== Igkv10-95 Immunoglobulin kappa variable 10-95, Mus musculus [A0A075B5L0] ==

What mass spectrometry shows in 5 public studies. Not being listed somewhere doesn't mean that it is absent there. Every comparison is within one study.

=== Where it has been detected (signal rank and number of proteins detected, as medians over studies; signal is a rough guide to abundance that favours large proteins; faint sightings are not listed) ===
- peritoneal fluid  no. 100 of 160 (1 study)
- skin  no. 1400 of 2600 (1 study)
- skeletal muscle  no. 2100 of 4600 (1 study)
- intestine  no. 3800 of 8000 (1 study)
- lung  no. 4200 of 8200 (2 studies, 2600 to 5900)
- stomach  no. 5000 of 7700 (1 study)

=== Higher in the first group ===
- liver of mice | old (19-21 months) vs young adult (3-4 months) | quantified only in Old (n=5)
- back skin of mice | old vs young | 3x (n=4)
- spleen of C57BL/6J mice | 4 weeks vs 1 week of age | 2.7x (n=10)
- spleen of C57BL/6J mice | 8 weeks vs 4 weeks of age | 1.6x (n=10)

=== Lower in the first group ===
- kidney of C57BL/6J mice | 4 weeks vs 1 week of age | 3.7x (n=10)